## Homo sapiens Zinc transporter ZIP3 (SLC39A3) [Q9BRY0]

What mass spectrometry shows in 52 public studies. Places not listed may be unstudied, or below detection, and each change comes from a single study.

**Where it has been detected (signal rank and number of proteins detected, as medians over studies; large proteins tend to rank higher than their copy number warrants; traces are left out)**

sperm | no. 600 of 5000 (5 studies, 500 to 1500)
K562 cells | no. 3500 of 7700 (7 studies, 2900 to 5600)
MV4-11 cells | no. 3700 of 8100 (2 studies, 2900 to 4500)
THP-1 cells | no. 3900 of 6000 (1 study)
KG-1a cells | no. 3900 of 6000 (1 study)
Jurkat cells | no. 4700 of 8800 (2 studies, 3200 to 6300)
MIA PaCa-2 cells | no. 4300 of 6900 (4 studies, 3400 to 4700)
HEK293 cells | no. 4400 of 7500 (5 studies, 4100 to 5200)
U-937 cells | no. 4100 of 5800 (1 study)
prostate cancer organoids | no. 4700 of 7100 (1 study)
MDA-MB-231 cells | no. 5500 of 9500 (2 studies, 5100 to 5900)
HMy2.C1R cells | no. 5300 of 7700 (1 study)
COR-L24 cells | no. 5600 of 8500 (1 study)
Merkel cell carcinoma xenograft tumor (Homo sapiens with Mus musculus) | no. 6500 of 11000 (1 study)
HEK293T cells | no. 6400 of 9800 (2 studies, 6100 to 6800)
lymphoma cell lines | no. 6400 of 9100 (1 study)
Huh7 cells | no. 6800 of 9800 (3 studies, 3600 to 6900)
MDA-MB-468 cells | no. 7100 of 11000 (1 study)
HCT116 cells | no. 7300 of 11000 (1 study)

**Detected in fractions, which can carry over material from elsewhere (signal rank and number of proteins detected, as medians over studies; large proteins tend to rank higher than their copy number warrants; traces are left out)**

NB-EBC1 cells, plasma membrane | no. 1100 of 5000 (1 study)
NBL-S cells, plasma membrane | no. 1200 of 4800 (1 study)

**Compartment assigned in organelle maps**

golgi apparatus (UniProt gives cell membrane and apical cell membrane) | SGBS adipocytes

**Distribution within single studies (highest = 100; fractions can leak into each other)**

pleura cancer cell lines 100, liver cancer cell lines 63, thyroid cancer cells 63, endometrium cancer cell lines 45, down to bone cancer cell lines 39
SH-4 cells 100, G-361 cells 96, RPMI-7951 cells 79, SK-MEL-3 cells 75, down to A375 cells 28
PEER cells 100, BE-13 cells 94, COG-LL-332h cells 61, CCRF-CEM cells 61, down to TALL-104 cells 22
GIN31 cells membranes 100, GIN28 cells membranes 41
K562 cells 100, MOLM-16 cells 78, NOMO-1 cells 25

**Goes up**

triciribine (6 h) vs DMSO (6 h) [human ALL-SIL T-cell acute lymphoblastic leukemia cells]: 1.5x (n=4)
FLAG-UPF3A overexpression vs wild type [human HEK293 cells]: quantified only in UPF3A overexpression (n=4)
10 mM FAC vs untreated [human Huh7 hepatoma cells]: 1.7x (n=4)
10 mM FAC with copper vs untreated [human Huh7 hepatoma cells]: 1.5x (n=4)
day 17 of differentiation vs day 0 [human induced pluripotent stem cells differentiated into keratinocytes in culture]: 1.6x (n=5)
MYLIP knockdown vs non-targeting control [lysosomes isolated by Lyso-IP from human K562 CRISPRi cells (total lysosomal extract)]: 1.4x (n=3)
ATP6V1E1 knockdown vs non-targeting control [lysosomes isolated by Lyso-IP from human K562 CRISPRi cells (total lysosomal extract)]: 2x (n=3)
large cell neuroendocrine carcinoma vs adenocarcinoma [early-stage non-small cell lung cancer tumours]: 1.3x (n=10)
EZH2 inhibitor vs DMSO [human OCI-Ly18 diffuse large B cell lymphoma cells]: 1.7x (n=4)
DOT1L inhibitor plus EZH2 inhibitor vs DMSO [human OCI-Ly18 diffuse large B cell lymphoma cells]: 1.6x (n=4)
EZH2 inhibitor vs DMSO [human OCI-Ly7 diffuse large B cell lymphoma cells]: 1.7x (n=4)

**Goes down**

Torin2 (24 h) vs DMSO [human HMC3 microglial cells]: 1.5x (n=3)

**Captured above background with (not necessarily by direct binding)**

EGFP-MAST1 truncation mast27 pull-down vs EGFP alone [GFP-Trap pull-downs from human HEK293 cells overexpressing EGFP-tagged constructs]: quantified only in MAST1 trunc 27 (n=3)
EGFP-MAST1 truncation mast116 pull-down vs EGFP alone [GFP-Trap pull-downs from human HEK293 cells overexpressing EGFP-tagged constructs]: quantified only in MAST1 trunc 116 (n=3)
EGFP-MAST1 truncation mast168 pull-down vs EGFP alone [GFP-Trap pull-downs from human HEK293 cells overexpressing EGFP-tagged constructs]: quantified only in MAST1 trunc 168 (n=3)

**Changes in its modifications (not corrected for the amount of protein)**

K36 ubiquitination (GlyGly-Lys) (Q9BRY0): SARS-CoV-2 infection (24 h) vs mock [human A549-ACE2 cells]: 2.4x higher (n=4)
S125 phosphorylation (Q9BRY0): cisplatin for 24 h vs untreated, V5 control cells [human OVCAR5 ovarian cancer cells]: 3.6x higher (n=4)
S125 phosphorylation (Q9BRY0): cisplatin for 24 h vs untreated, V5-CT45 cells [human OVCAR5 ovarian cancer cells]: quantified only in CT45 cisplatin 24h (n=4)
S129 phosphorylation (Q9BRY0): cisplatin for 24 h vs untreated, V5-CT45 cells [human OVCAR5 ovarian cancer cells]: quantified only in CT45 cisplatin 24h (n=4)
S131 phosphorylation (Q9BRY0): CRP-XL (10 µg/ml, 5 min) vs resting [washed blood platelets from healthy adult volunteers]: 1.3x lower (n=5)
Y147 phosphorylation (Q9BRY0): 10% serum (10 min) vs untreated [human DLD-1 cells]: 170x higher (n=4)
Y147 tyrosine phosphorylation (Q9BRY0): 3-IB-PP1 (15 min) vs DMSO [human TMD8 B-cell lymphoma cells expressing analog-sensitive CSK-T266G]: 2.2x higher (n=2)